== rps15 – 40S ribosomal protein S15 in Danio rerio [Q6Q421] ==

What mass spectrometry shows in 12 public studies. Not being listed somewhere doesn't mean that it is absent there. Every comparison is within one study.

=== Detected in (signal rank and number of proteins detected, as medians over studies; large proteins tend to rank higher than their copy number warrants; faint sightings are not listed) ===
larval trunk [#410 of 5700 (1 study)]
gut [#120 of 480 (1 study)]
liver [#320 of 3000 (2 studies, 260 to 370)]
telencephalon [#210 of 700 (1 study)]
medulla oblongata [#240 of 580 (1 study)]
endothelial cells [#570 of 2000 (1 study)]
PAC2 cells [#1300 of 6400 (1 study)]
testis [#610 of 1100 (1 study)]
tectum and habenula [#500 of 720 (1 study)]
sperm [#1500 of 4700 (1 study)]
larva [#920 of 1300 (1 study)]
atrium [#1900 of 5300 (1 study)]
embryo [#1700 of 3800 (1 study)]
ventricle [#2000 of 5000 (1 study)]
eye [#1500 of 2700 (1 study)]